LOC706480, Nucleosome assembly protein 1-like 1, Macaca mulatta

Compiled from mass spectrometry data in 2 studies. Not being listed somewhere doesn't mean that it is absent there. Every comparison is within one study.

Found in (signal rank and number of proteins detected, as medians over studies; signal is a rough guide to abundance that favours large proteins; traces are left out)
- thymus [#600 of 6800 (1 study)]
- dorsolateral prefrontal cortex [#360 of 1100 (1 study)]
- entorhinal cortex [#520 of 1300 (1 study)]
- primary visual cortex [#520 of 1200 (1 study)]
- hippocampus [#1200 of 5800 (1 study)]
- skin of back [#1200 of 5300 (1 study)]
- supramarginal gyrus [#1300 of 6200 (1 study)]
- fallopian tube [#1400 of 6400 (1 study)]
- superior temporal gyrus [#1400 of 6000 (1 study)]
- uterus [#1300 of 4800 (1 study)]
- cecum [#1500 of 6500 (1 study)]
- pancreas [#1400 of 5300 (1 study)]
- femoral vein [#1100 of 3300 (1 study)]
- frontal pole [#1500 of 6000 (1 study)]
- hypothalamus [#1500 of 6100 (1 study)]
- femoral artery [#1200 of 3500 (1 study)]
- aortic arch [#1500 of 4800 (1 study)]
- spleen [#1700 of 6400 (1 study)]
- thyroid gland [#1500 of 5000 (1 study)]
- lung [#1700 of 6200 (1 study)]
- ovary [#1500 of 4400 (1 study)]
- adrenal gland [#1900 of 7100 (1 study)]
- heart [#1400 of 3300 (1 study)]
- stomach [#2000 of 6600 (1 study)]
- skeletal muscle [#1200 of 2000 (1 study)]
- facial skin [#1600 of 3400 (1 study)]
- carotid artery [#2000 of 4500 (1 study)]
- kidney [#2800 of 5900 (1 study)]
- pituitary gland [#3500 of 7200 (1 study)]
- ileocecum [#3300 of 5300 (1 study)]